SM 19:1;O2/16:0

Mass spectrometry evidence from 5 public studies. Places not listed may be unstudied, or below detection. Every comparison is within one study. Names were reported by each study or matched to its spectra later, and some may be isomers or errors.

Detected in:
- blood plasma (Homo sapiens)  2 studies
- skeletal muscle (Danio rerio)  1 study
- whole body (Haemonchus contortus)  1 study
- liver (Mus musculus)  1 study